## Drosophila melanogaster Reg-5, Rhythmically expressed gene 5 protein

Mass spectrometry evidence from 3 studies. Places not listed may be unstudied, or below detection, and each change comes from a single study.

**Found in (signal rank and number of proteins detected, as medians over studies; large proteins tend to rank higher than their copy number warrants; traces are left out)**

* prepupa	no. 4600 of 6900 (1 study)

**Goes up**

* indirect flight muscles of adult Drosophila melanogaster; salm knockdown vs wild type: 2.9x (n=2)
* whole third instar Drosophila melanogaster larvae; POLγ exonuclease-deficient mtDNA mutator vs tamas wild-type control: 2.7x (n=4)